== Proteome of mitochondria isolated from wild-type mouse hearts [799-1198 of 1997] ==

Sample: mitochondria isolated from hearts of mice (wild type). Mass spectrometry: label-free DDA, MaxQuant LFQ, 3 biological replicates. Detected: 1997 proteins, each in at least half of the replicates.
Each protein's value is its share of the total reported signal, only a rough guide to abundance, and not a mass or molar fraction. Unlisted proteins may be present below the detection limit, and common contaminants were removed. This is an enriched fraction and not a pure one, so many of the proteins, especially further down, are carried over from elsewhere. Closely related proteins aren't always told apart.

Stt3a (Dolichyl-diphosphooligosaccharide--protein glycosyltransferase subunit STT3A) | 46 ppm
Vapb (Vesicle-associated membrane protein-associated protein B) | 46 ppm
Rpsa (Small ribosomal subunit protein uS2) | 46 ppm
Sfxn1 (Sideroflexin-1) | 46 ppm
Hras (GTPase HRas) | 46 ppm
Ndufaf3 (NADH dehydrogenase [ubiquinone] 1 alpha subcomplex assembly factor 3) | 46 ppm
Fam210a (Protein FAM210A) | 45 ppm
Abcb7 (Iron-sulfur clusters transporter ABCB7, mitochondrial) | 45 ppm
Fahd2a (Oxaloacetate tautomerase Fahd2a, mitochondrial) | 45 ppm
Jph2 (Junctophilin-2) | 45 ppm
Rpl10/Rpl10l (Large ribosomal subunit protein uL16) | 45 ppm
Alox12 (Polyunsaturated fatty acid lipoxygenase ALOX12) | 45 ppm
Snta1 (Alpha-1-syntrophin) | 45 ppm
Chchd7 (Coiled-coil-helix-coiled-coil-helix domain-containing protein 7) | 45 ppm
Luc7l2 (Putative RNA-binding protein Luc7-like 2) | 45 ppm
Gstp1/Gstp2 (Glutathione S-transferase P 1) | 45 ppm
Bag2 (BAG family molecular chaperone regulator 2) | 45 ppm
Svil (Supervillin) | 44 ppm
Cavin4 (Caveolae-associated protein 4) | 44 ppm
Tcp1 (T-complex protein 1 subunit alpha) | 44 ppm
Slc25a42 (Mitochondrial coenzyme A transporter SLC25A42) | 44 ppm
Pmpca (Mitochondrial-processing peptidase subunit alpha) | 44 ppm
Coq3 (Ubiquinone biosynthesis O-methyltransferase, mitochondrial) | 44 ppm
Aldh3a2 (Aldehyde dehydrogenase family 3 member A2) | 44 ppm
Apoe (Apolipoprotein E) | 44 ppm
Napa (Alpha-soluble NSF attachment protein) | 43 ppm
Abcd3 (ATP-binding cassette sub-family D member 3) | 43 ppm
Rps8 (Small ribosomal subunit protein eS8) | 43 ppm
Rtn4 (Reticulon-4) | 43 ppm
Nfu1 (NFU1 iron-sulfur cluster scaffold homolog, mitochondrial) | 43 ppm
Tmx1 (Thioredoxin-related transmembrane protein 1) | 43 ppm
Cav2 (Caveolin-2) | 43 ppm
Csrp2 (Cysteine and glycine-rich protein 2) | 43 ppm
Pabpc1 (Polyadenylate-binding protein 1) | 43 ppm
Ctsb (Cathepsin B) | 43 ppm
Manf (Mesencephalic astrocyte-derived neurotrophic factor) | 43 ppm
Mmab (Corrinoid adenosyltransferase MMAB) | 43 ppm
Hspb6 (Heat shock protein beta-6) | 43 ppm
Iqgap1 (Ras GTPase-activating-like protein IQGAP1) | 43 ppm
Ywhaq (14-3-3 protein theta) | 42 ppm
Ak4 (Adenylate kinase 4, mitochondrial) | 42 ppm
Gpd1 (Glycerol-3-phosphate dehydrogenase [NAD(+)], cytoplasmic) | 42 ppm
Adck1 (AarF domain-containing protein kinase 1) | 42 ppm
Tppp3 (Tubulin polymerization-promoting protein family member 3) | 42 ppm
Vamp3 (Vesicle-associated membrane protein 3) | 42 ppm
Yars1 (Tyrosine--tRNA ligase, cytoplasmic) | 42 ppm
Chchd6 (MICOS complex subunit Mic25) | 42 ppm
Adhfe1 (Hydroxyacid-oxoacid transhydrogenase, mitochondrial) | 42 ppm
Ptrh2 (Peptidyl-tRNA hydrolase 2, mitochondrial) | 42 ppm
Idh1 (Isocitrate dehydrogenase [NADP] cytoplasmic) | 42 ppm
Mrpl13 (Large ribosomal subunit protein uL13m) | 42 ppm
Rpl18 (Large ribosomal subunit protein eL18) | 42 ppm
Bgn (Biglycan) | 42 ppm
Rab6a (Ras-related protein Rab-6A) | 41 ppm
Park7 (Parkinson disease protein 7 homolog) | 41 ppm
Ctnna3 (Catenin alpha-3) | 41 ppm
Serpina1b (Alpha-1-antitrypsin 1-2) | 41 ppm
Fermt2 (Fermitin family homolog 2) | 41 ppm
Bckdk (Branched-chain alpha-ketoacid dehydrogenase kinase) | 41 ppm
Mrpl49 (Large ribosomal subunit protein mL49) | 41 ppm
Nsf (Vesicle-fusing ATPase) | 41 ppm
Popdc1 (Popeye domain-containing protein 1) | 41 ppm
Irgm1 (Immunity-related GTPase family M protein 1) | 41 ppm
Mylk (Myosin light chain kinase, smooth muscle) | 41 ppm
Dcakd (Dephospho-CoA kinase domain-containing protein) | 41 ppm
Pecam1 (Platelet endothelial cell adhesion molecule) | 41 ppm
Mrrf (Ribosome-recycling factor, mitochondrial) | 41 ppm
Ddx3y/D1Pas1/Ddx3x (ATP-dependent RNA helicase DDX3Y) | 41 ppm
Ipo5 (Importin-5) | 41 ppm
Vps13a (Intermembrane lipid transfer protein VPS13A) | 40 ppm
Cnn1 (Calponin-1) | 40 ppm
Stoml2 (Stomatin-like protein 2, mitochondrial) | 40 ppm
Fasn (Fatty acid synthase) | 40 ppm
Acsf2 (Medium-chain acyl-CoA ligase ACSF2, mitochondrial) | 40 ppm
Tomm22 (Mitochondrial import receptor subunit TOM22 homolog) | 40 ppm
Sfpq (Splicing factor, proline- and glutamine-rich) | 40 ppm
Wdr1 (WD repeat-containing protein 1) | 40 ppm
Oxa1l (Mitochondrial inner membrane protein OXA1L) | 39 ppm
Arpc4 (Actin-related protein 2/3 complex subunit 4) | 39 ppm
Mrpl40 (Large ribosomal subunit protein mL40) | 39 ppm
Gpc1 (Glypican-1) | 39 ppm
Zyx (Zyxin) | 39 ppm
Pde2a (cGMP-dependent 3',5'-cyclic phosphodiesterase) | 39 ppm
Mrps31 (Small ribosomal subunit protein mS31) | 39 ppm
Txnrd2 (Thioredoxin reductase 2, mitochondrial) | 39 ppm
Fkbp3 (Peptidyl-prolyl cis-trans isomerase FKBP3) | 39 ppm
Anxa1 (Annexin A1) | 39 ppm
Cpt1a (Carnitine O-palmitoyltransferase 1, liver isoform) | 39 ppm
Hspa1a/Hspa1b (Heat shock 70 kDa protein 1A) | 39 ppm
Hnrnpa1 (Heterogeneous nuclear ribonucleoprotein A1) | 39 ppm
Tjp1 (Tight junction protein 1) | 38 ppm
Suox (Sulfite oxidase, mitochondrial) | 38 ppm
Npm1 (Nucleophosmin) | 38 ppm
Abcg2 (Broad substrate specificity ATP-binding cassette transporter ABCG2) | 38 ppm
Naxd (ATP-dependent (S)-NAD(P)H-hydrate dehydratase) | 38 ppm
Bpgm (Bisphosphoglycerate mutase) | 38 ppm
Arpc1b (Actin-related protein 2/3 complex subunit 1B) | 38 ppm
Acad11 (Acyl-CoA dehydrogenase family member 11) | 38 ppm
Psma7/Psma8 (Proteasome subunit alpha type-7) | 38 ppm
Erlin2/Erlin1 (Erlin-2) | 38 ppm
Hsd17b8 ((3R)-3-hydroxyacyl-CoA dehydrogenase) | 38 ppm
Rpl8 (Large ribosomal subunit protein uL2) | 37 ppm
Cct8 (T-complex protein 1 subunit theta) | 37 ppm
Ssr4 (Translocon-associated protein subunit delta) | 37 ppm
Hmgcl (Hydroxymethylglutaryl-CoA lyase, mitochondrial) | 37 ppm
Por (NADPH--cytochrome P450 reductase) | 37 ppm
Opa3 (Optic atrophy 3 protein homolog) | 37 ppm
Steap3 (Metalloreductase STEAP3) | 37 ppm
Mapre2 (Microtubule-associated protein RP/EB family member 2) | 37 ppm
Ephx1 (Epoxide hydrolase 1) | 37 ppm
Tmed9 (Transmembrane emp24 domain-containing protein 9) | 37 ppm
Mrps22 (Small ribosomal subunit protein mS22) | 36 ppm
Slc25a46 (Mitochondrial outer membrane protein SLC25A46) | 36 ppm
S100a1 (Protein S100-A1) | 36 ppm
Bcam (Basal cell adhesion molecule) | 36 ppm
Rpl19 (Large ribosomal subunit protein eL19) | 36 ppm
Akr7a2 (Aflatoxin B1 aldehyde reductase member 2) | 36 ppm
Ucp3 (Putative mitochondrial transporter UCP3) | 36 ppm
Rab35 (Ras-related protein Rab-35) | 36 ppm
Fmnl2 (Formin-like protein 2) | 36 ppm
Rack1 (Small ribosomal subunit protein RACK1) | 36 ppm
Mcu (Calcium uniporter protein, mitochondrial) | 36 ppm
Erp29 (Endoplasmic reticulum resident protein 29) | 35 ppm
Ces1c (Carboxylesterase 1C) | 35 ppm
Hint1 (Adenosine 5'-monophosphoramidase HINT1) | 35 ppm
Pck2 (Phosphoenolpyruvate carboxykinase [GTP], mitochondrial) | 35 ppm
Stxbp3 (Syntaxin-binding protein 3) | 35 ppm
Pls3 (Plastin-3) | 35 ppm
Ptpmt1 (Phosphatidylglycerophosphatase and protein-tyrosine phosphatase 1) | 35 ppm
Bmp10 (Bone morphogenetic protein 10) | 34 ppm
Oxnad1 (Oxidoreductase NAD-binding domain-containing protein 1) | 34 ppm
Lypla1 (Acyl-protein thioesterase 1) | 34 ppm
Rps19 (Small ribosomal subunit protein eS19) | 34 ppm
Kng1 (Kininogen-1) | 34 ppm
Dhrs1 (Dehydrogenase/reductase SDR family member 1) | 34 ppm
Gnaz (Guanine nucleotide-binding protein G(z) subunit alpha) | 34 ppm
Sec22b (Vesicle-trafficking protein SEC22b) | 34 ppm
Rpl9 (Large ribosomal subunit protein uL6) | 34 ppm
Synpo2l (Synaptopodin 2-like protein) | 34 ppm
Asah1 (Acid ceramidase) | 34 ppm
Mlec (Malectin) | 34 ppm
Ethe1 (Persulfide dioxygenase ETHE1, mitochondrial) | 33 ppm
Capza1 (F-actin-capping protein subunit alpha-1) | 33 ppm
Dpysl3 (Dihydropyrimidinase-related protein 3) | 33 ppm
Prelp (Prolargin) | 33 ppm
Septin9 (Septin-9) | 33 ppm
Ddx1 (ATP-dependent RNA helicase DDX1) | 33 ppm
Cox15 (Heme A synthase COX15) | 33 ppm
Abcb6 (ATP-binding cassette sub-family B member 6) | 33 ppm
Pa2g4 (Proliferation-associated protein 2G4) | 33 ppm
Dap3 (Small ribosomal subunit protein mS29) | 33 ppm
Cct2 (T-complex protein 1 subunit beta) | 33 ppm
Cnp (2',3'-cyclic-nucleotide 3'-phosphodiesterase) | 33 ppm
Dbi (Acyl-CoA-binding protein) | 32 ppm
Cmc1 (COX assembly mitochondrial protein homolog) | 32 ppm
Ahsg (Alpha-2-HS-glycoprotein) | 32 ppm
Cox17 (Cytochrome c oxidase copper chaperone) | 32 ppm
Mecp2 (Methyl-CpG-binding protein 2) | 32 ppm
Kyat3 (Kynurenine--oxoglutarate transaminase 3) | 32 ppm
St13 (Hsc70-interacting protein) | 32 ppm
Rps14 (Small ribosomal subunit protein uS11) | 32 ppm
Ganab (Neutral alpha-glucosidase AB) | 32 ppm
Gnao1 (Guanine nucleotide-binding protein G(o) subunit alpha) | 32 ppm
Anp32a (Acidic leucine-rich nuclear phosphoprotein 32 family member A) | 32 ppm
Hp1bp3 (Heterochromatin protein 1-binding protein 3) | 32 ppm
Eif2s1 (Eukaryotic translation initiation factor 2 subunit 1) | 32 ppm
Mmaa (Methylmalonic aciduria type A homolog, mitochondrial) | 32 ppm
Fxn (Frataxin, mitochondrial) | 32 ppm
Rars1 (Arginine--tRNA ligase, cytoplasmic) | 32 ppm
Mrpl1 (Large ribosomal subunit protein uL1m) | 32 ppm
Atp8a1 (Phospholipid-transporting ATPase IA) | 31 ppm
Isca2 (Iron-sulfur cluster assembly 2 homolog, mitochondrial) | 31 ppm
Rpl3 (Large ribosomal subunit protein uL3) | 31 ppm
Plin1 (Perilipin-1) | 31 ppm
Flot1 (Flotillin-1) | 31 ppm
Rpl14 (Large ribosomal subunit protein eL14) | 31 ppm
Slc30a9 (Proton-coupled zinc antiporter SLC30A9, mitochondrial) | 31 ppm
Wfs1 (Wolframin) | 31 ppm
Pi4ka (Phosphatidylinositol 4-kinase alpha) | 31 ppm
Mrpl19 (Large ribosomal subunit protein bL19m) | 31 ppm
Agpat3 (1-acyl-sn-glycerol-3-phosphate acyltransferase gamma) | 31 ppm
Ctnnd1 (Catenin delta-1) | 31 ppm
Hnrnph1/Hnrnph2 (Heterogeneous nuclear ribonucleoprotein H) | 31 ppm
Rpl13 (Large ribosomal subunit protein eL13) | 31 ppm
Amacr (Alpha-methylacyl-CoA racemase) | 31 ppm
Bcs1l (Mitochondrial chaperone BCS1) | 31 ppm
Add3 (Gamma-adducin) | 30 ppm
Pdlim7 (PDZ and LIM domain protein 7) | 30 ppm
Rps23 (Small ribosomal subunit protein uS12) | 30 ppm
Cd151 (CD151 antigen) | 30 ppm
Apobec2 (C->U-editing enzyme APOBEC-2) | 30 ppm
Tmem160 (Transmembrane protein 160) | 30 ppm
Cd59a (CD59A glycoprotein) | 30 ppm
Fus (RNA-binding protein FUS) | 30 ppm
Glo1 (Lactoylglutathione lyase) | 30 ppm
Akap1 (A-kinase anchor protein 1, mitochondrial) | 30 ppm
Cox6a1 (Cytochrome c oxidase subunit 6A1, mitochondrial) | 29 ppm
Synpo (Synaptopodin) | 29 ppm
Rps25 (Small ribosomal subunit protein eS25) | 29 ppm
Hnrnpl (Heterogeneous nuclear ribonucleoprotein L) | 29 ppm
Lmnb2 (Lamin-B2) | 29 ppm
Tmem43 (Transmembrane protein 43) | 29 ppm
Smc1a (Structural maintenance of chromosomes protein 1A) | 29 ppm
Ppp1r12b (Protein phosphatase 1 regulatory subunit 12B) | 29 ppm
Synj2bp (Synaptojanin-2-binding protein) | 29 ppm
Rab8b (Ras-related protein Rab-8B) | 29 ppm
Serpinf2 (Alpha-2-antiplasmin) | 29 ppm
Rap2c (Ras-related protein Rap-2c) | 29 ppm
Tmem126a (Transmembrane protein 126A) | 29 ppm
Ptprj (Receptor-type tyrosine-protein phosphatase eta) | 29 ppm
Sec61b (Protein transport protein Sec61 subunit beta) | 29 ppm
Hyou1 (Hypoxia up-regulated protein 1) | 28 ppm
Nampt (Nicotinamide phosphoribosyltransferase) | 28 ppm
Mif (Macrophage migration inhibitory factor) | 28 ppm
Itgb2 (Integrin beta-2) | 28 ppm
Kars1 (Lysine--tRNA ligase) | 28 ppm
Hspa4 (Heat shock 70 kDa protein 4) | 28 ppm
Letmd1 (LETM1 domain-containing protein 1) | 28 ppm
Hspb8 (Heat shock protein beta-8) | 28 ppm
Vasp (Vasodilator-stimulated phosphoprotein) | 28 ppm
Eea1 (Early endosome antigen 1) | 28 ppm
Twf2 (Twinfilin-2) | 28 ppm
Gc (Vitamin D-binding protein) | 28 ppm
Clic5 (Chloride intracellular channel protein 5) | 28 ppm
Clpp (ATP-dependent Clp protease proteolytic subunit, mitochondrial) | 28 ppm
Comt (Catechol O-methyltransferase) | 28 ppm
Rnf213 (E3 ubiquitin-protein ligase RNF213) | 28 ppm
Cd200 (OX-2 membrane glycoprotein) | 28 ppm
Col1a2 (Collagen alpha-2(I) chain) | 28 ppm
Isoc2a (Isochorismatase domain-containing protein 2A) | 28 ppm
Abhd16a (Phosphatidylserine lipase ABHD16A) | 28 ppm
Uqcc6 (Ubiquinol-cytochrome c reductase complex assembly factor 6) | 28 ppm
Col4a2 (Collagen alpha-2(IV) chain) | 27 ppm
Eprs1 (Bifunctional glutamate/proline--tRNA ligase) | 27 ppm
Cfl2 (Cofilin-2) | 27 ppm
Farsb (Phenylalanine--tRNA ligase beta subunit) | 27 ppm
Myo18a (Unconventional myosin-XVIIIa) | 27 ppm
Plpp1 (Phospholipid phosphatase 1) | 27 ppm
Adam10 (Disintegrin and metalloproteinase domain-containing protein 10) | 27 ppm
Col18a1 (Collagen alpha-1(XVIII) chain) | 27 ppm
Ndufaf1 (Complex I intermediate-associated protein 30, mitochondrial) | 27 ppm
Oma1 (Metalloendopeptidase OMA1, mitochondrial) | 27 ppm
Psmc6 (26S proteasome regulatory subunit 10B) | 27 ppm
Nit2 (Omega-amidase NIT2) | 27 ppm
Ccdc51 (Mitochondrial potassium channel) | 27 ppm
Mrpl37 (Large ribosomal subunit protein mL37) | 26 ppm
Mtdh (Protein LYRIC) | 26 ppm
Matr3 (Matrin-3) | 26 ppm
Cd34 (Hematopoietic progenitor cell antigen CD34) | 26 ppm
Parp1 (Poly [ADP-ribose] polymerase 1) | 26 ppm
Stx11 (Syntaxin-11) | 26 ppm
Chchd4 (Mitochondrial intermembrane space import and assembly protein 40) | 26 ppm
Eif4g2 (Eukaryotic translation initiation factor 4 gamma 2) | 26 ppm
Slc44a2 (Choline transporter-like protein 2) | 26 ppm
Uggt1 (UDP-glucose:glycoprotein glucosyltransferase 1) | 26 ppm
Plxnb2 (Plexin-B2) | 26 ppm
P03987 (Ig gamma-3 chain C region) | 26 ppm
Pnpt1 (Polyribonucleotide nucleotidyltransferase 1, mitochondrial) | 26 ppm
Mff (Mitochondrial fission factor) | 26 ppm
Kpnb1 (Importin subunit beta-1) | 26 ppm
Mrpl57 (Large ribosomal subunit protein mL63) | 26 ppm
Lnpep (Leucyl-cystinyl aminopeptidase) | 26 ppm
Rab8a (Ras-related protein Rab-8A) | 26 ppm
Macroh2a2 (Core histone macro-H2A.2) | 26 ppm
Serpine2 (Glia-derived nexin) | 26 ppm
Mrpl46 (Large ribosomal subunit protein mL46) | 26 ppm
Tapbp (Tapasin) | 26 ppm
Tecr (Very-long-chain enoyl-CoA reductase) | 26 ppm
Tmx3 (Protein disulfide-isomerase TMX3) | 25 ppm
Pcbp2 (Poly(rC)-binding protein 2) | 25 ppm
Palm (Paralemmin-1) | 25 ppm
Slc25a51 (Mitochondrial nicotinamide adenine dinucleotide transporter SLC25A51) | 25 ppm
Mrps5 (Small ribosomal subunit protein uS5m) | 25 ppm
Anxa11 (Annexin A11) | 25 ppm
Abcb10 (ATP-binding cassette sub-family B member 10, mitochondrial) | 25 ppm
Cebpzos (Protein CEBPZOS) | 25 ppm
Psma5 (Proteasome subunit alpha type-5) | 25 ppm
Hspb7 (Heat shock protein beta-7) | 25 ppm
Pdpr (Pyruvate dehydrogenase phosphatase regulatory subunit, mitochondrial) | 25 ppm
Parl (Presenilin-associated rhomboid-like protein, mitochondrial) | 25 ppm
Hnrnpa3 (Heterogeneous nuclear ribonucleoprotein A3) | 25 ppm
Tspan8 (Tetraspanin-8) | 25 ppm
Sec11a (Signal peptidase complex catalytic subunit SEC11A) | 24 ppm
Nomo1 (BOS complex subunit NOMO1) | 24 ppm
Eif4g1 (Eukaryotic translation initiation factor 4 gamma 1) | 24 ppm
Hars1 (Histidine--tRNA ligase, cytoplasmic) | 24 ppm
Eef1d (Elongation factor 1-delta) | 24 ppm
Sec23a (Protein transport protein Sec23A) | 24 ppm
Gpx3 (Glutathione peroxidase 3) | 24 ppm
Tor1aip1 (Torsin-1A-interacting protein 1) | 24 ppm
Fyb1 (FYN-binding protein 1) | 24 ppm
Tardbp (TAR DNA-binding protein 43) | 24 ppm
Eef1b (Elongation factor 1-beta) | 24 ppm
Eloc (Elongin-C) | 24 ppm
Rtcb (RNA-splicing ligase RtcB homolog) | 24 ppm
Rps15a (Small ribosomal subunit protein uS8) | 24 ppm
Gstz1 (Maleylacetoacetate isomerase) | 24 ppm
Esyt2 (Extended synaptotagmin-2) | 24 ppm
Mapre1 (Microtubule-associated protein RP/EB family member 1) | 24 ppm
Isca1 (Iron-sulfur cluster assembly 1 homolog, mitochondrial) | 24 ppm
C5 (Complement C5) | 24 ppm
Sar1b (Small COPII coat GTPase SAR1B) | 24 ppm
Uqcc1 (Ubiquinol-cytochrome c reductase complex assembly factor 1) | 24 ppm
Kank2 (KN motif and ankyrin repeat domain-containing protein 2) | 24 ppm
Mrpl39 (Large ribosomal subunit protein mL39) | 24 ppm
Rps11 (Small ribosomal subunit protein uS17) | 24 ppm
Arpc3 (Actin-related protein 2/3 complex subunit 3) | 24 ppm
Cfp (Properdin) | 23 ppm
Arpc5 (Actin-related protein 2/3 complex subunit 5) | 23 ppm
Ugp2 (UTP--glucose-1-phosphate uridylyltransferase) | 23 ppm
Prdx4 (Peroxiredoxin-4) | 23 ppm
Dsg2 (Desmoglein-2) | 23 ppm
Diablo (Diablo IAP-binding mitochondrial protein) | 23 ppm
Sytl4 (Synaptotagmin-like protein 4) | 23 ppm
Rp2 (Protein XRP2) | 23 ppm
Rps27 (Small ribosomal subunit protein eS27) | 23 ppm
Mrpl43 (Large ribosomal subunit protein mL43) | 23 ppm
Taldo1 (Transaldolase) | 23 ppm
Dctn2 (Dynactin subunit 2) | 23 ppm
Stx7 (Syntaxin-7) | 23 ppm
Mpig6b (Megakaryocyte and platelet inhibitory receptor G6b) | 23 ppm
Vamp8 (Vesicle-associated membrane protein 8) | 23 ppm
Npepps (Puromycin-sensitive aminopeptidase) | 23 ppm
Cd81 (CD81 antigen) | 23 ppm
Ppp1r3a (Protein phosphatase 1 regulatory subunit 3A) | 23 ppm
Pmpcb (Mitochondrial-processing peptidase subunit beta) | 23 ppm
Mtres1 (Mitochondrial transcription rescue factor 1) | 22 ppm
Ddx5 (Probable ATP-dependent RNA helicase DDX5) | 22 ppm
Rpl26 (Large ribosomal subunit protein uL24) | 22 ppm
Speg (Striated muscle-specific serine/threonine-protein kinase) | 22 ppm
Plpbp (Pyridoxal phosphate homeostasis protein) | 22 ppm
Serac1 (Protein SERAC1) | 22 ppm
Q8VE95 (UPF0598 protein C8orf82 homolog) | 22 ppm
Bzw2 (eIF5-mimic protein 1) | 22 ppm
Rbbp4 (Histone-binding protein RBBP4) | 22 ppm
Sypl1 (Synaptophysin-like protein 1) | 22 ppm
Pgrmc1 (Membrane-associated progesterone receptor component 1) | 22 ppm
Rps17 (Small ribosomal subunit protein eS17) | 22 ppm
Rpl38 (Large ribosomal subunit protein eL38) | 22 ppm
Armc10 (Armadillo repeat-containing protein 10) | 22 ppm
Cbr4 (3-oxoacyl-[acyl-carrier-protein] reductase) | 22 ppm
Eif3a (Eukaryotic translation initiation factor 3 subunit A) | 22 ppm
Tubb2a/Tubb2b (Tubulin beta-2A chain) | 22 ppm
Esd (S-formylglutathione hydrolase) | 22 ppm
Eng (Endoglin) | 22 ppm
Hnrnpc (Heterogeneous nuclear ribonucleoproteins C1/C2) | 22 ppm
Tmed5 (Transmembrane emp24 domain-containing protein 5) | 22 ppm
Ppt1 (Palmitoyl-protein thioesterase 1) | 22 ppm
Timm29 (Mitochondrial import inner membrane translocase subunit Tim29) | 22 ppm
Pdp1 ([Pyruvate dehydrogenase [acetyl-transferring]]-phosphatase 1, mitochondrial) | 22 ppm
Cfb (Complement factor B) | 22 ppm
Erh (Enhancer of rudimentary homolog) | 22 ppm
Cacybp (Calcyclin-binding protein) | 21 ppm
Rasgrp2 (RAS guanyl-releasing protein 2) | 21 ppm
Ccn2 (CCN family member 2) | 21 ppm
Rps28 (Small ribosomal subunit protein eS28) | 21 ppm
Mrpl11 (Large ribosomal subunit protein uL11m) | 21 ppm
Srprb (Signal recognition particle receptor subunit beta) | 21 ppm
Rtn2 (Reticulon-2) | 21 ppm
Tm9sf2 (Transmembrane 9 superfamily member 2) | 21 ppm
Tmem223 (Transmembrane protein 223) | 21 ppm
Cobll1 (Cordon-bleu protein-like 1) | 21 ppm
Syncrip (Heterogeneous nuclear ribonucleoprotein Q) | 21 ppm
F11r (Junctional adhesion molecule A) | 21 ppm
Alpl (Alkaline phosphatase, tissue-nonspecific isozyme) | 21 ppm
Serpina1d (Alpha-1-antitrypsin 1-4) | 21 ppm
Rps18 (Small ribosomal subunit protein uS13) | 21 ppm
Itga5 (Integrin alpha-5) | 21 ppm
Caprin1 (Caprin-1) | 21 ppm
Trak1 (Trafficking kinesin-binding protein 1) | 21 ppm
Lars2 (Probable leucine--tRNA ligase, mitochondrial) | 21 ppm
Timm17b (Mitochondrial import inner membrane translocase subunit Tim17-B) | 21 ppm
Tmem14c (Transmembrane protein 14C) | 21 ppm
Mrpl16 (Large ribosomal subunit protein uL16m) | 21 ppm
Psmc2 (26S proteasome regulatory subunit 7) | 21 ppm
Ftl1 (Ferritin light chain 1) | 21 ppm
Supv3l1 (ATP-dependent RNA helicase SUPV3L1, mitochondrial) | 21 ppm
Palld (Palladin) | 21 ppm
Hsd17b12 (Very-long-chain 3-oxoacyl-CoA reductase) | 21 ppm
Mogs (Mannosyl-oligosaccharide glucosidase) | 21 ppm
Psma6 (Proteasome subunit alpha type-6) | 21 ppm
Ccdc47 (PAT complex subunit CCDC47) | 21 ppm
Itpr1 (Inositol 1,4,5-trisphosphate-gated calcium channel ITPR1) | 20 ppm
Coro1b (Coronin-1B) | 20 ppm
Rdh14 (Retinol dehydrogenase 14) | 20 ppm
Hnrnpab (Heterogeneous nuclear ribonucleoprotein A/B) | 20 ppm
Snca (Alpha-synuclein) | 20 ppm
Tjp2 (Tight junction protein 2) | 20 ppm
Eif1/Eif1b (Eukaryotic translation initiation factor 1) | 20 ppm
Lrpap1 (Alpha-2-macroglobulin receptor-associated protein) | 20 ppm
Cisd3 (CDGSH iron-sulfur domain-containing protein 3, mitochondrial) | 20 ppm
Mrpl15 (Large ribosomal subunit protein uL15m) | 20 ppm
Epb41l2 (Band 4.1-like protein 2) | 20 ppm
Mcat (Malonyl-CoA-acyl carrier protein transacylase, mitochondrial) | 20 ppm
Erp44 (Endoplasmic reticulum resident protein 44) | 20 ppm
Spr (Sepiapterin reductase) | 20 ppm
Pnpla8 (Calcium-independent phospholipase A2-gamma) | 20 ppm
Stt3b (Dolichyl-diphosphooligosaccharide--protein glycosyltransferase subunit STT3B) | 20 ppm
Sars1 (Serine--tRNA ligase, cytoplasmic) | 20 ppm
Sco2 (Protein SCO2 homolog, mitochondrial) | 20 ppm